**4-Hydroxyphenylacetic acid sulfate**

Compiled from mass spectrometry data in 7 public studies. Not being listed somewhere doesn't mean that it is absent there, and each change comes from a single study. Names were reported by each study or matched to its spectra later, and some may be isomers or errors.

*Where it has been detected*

• blood plasma (Mus musculus) [2 studies]
• blood serum (Mus musculus) [2 studies]
• blood plasma (Mus musculus with Plasmodium chabaudi) [1 study]
• cecal contents (Mus musculus) [1 study]
• colon mucosa (Mus musculus) [1 study]
• stomach contents (Mus musculus) [1 study]
• proximal small intestine contents (Mus musculus) [1 study]
• mid small intestine contents (Mus musculus) [1 study]
• distal small intestine contents (Mus musculus) [1 study]
• feces (microbial community with Homo sapiens) [1 study]

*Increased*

• STZ plus high-fat diet (STAM) vs control at 10 weeks of age [serum of male C57BL/6 STAM-model mice at 10 weeks of age]: 2.4x (n=5)
• amoxicillin vs vehicle [luminal contents of the cecum of C57BL/6 mice]: 16x (n=6)
• amoxicillin vs vehicle [luminal contents of the colon of C57BL/6 mice]: 8x (n=5)
• amoxicillin vs vehicle [luminal contents of the distal small intestine of C57BL/6 mice]: 4x (n=6)

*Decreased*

• STZ plus high-fat diet (STAM) vs control at 4 weeks of age [serum of male C57BL/6 STAM-model mice at 4 weeks of age]: 2.9x (n=5)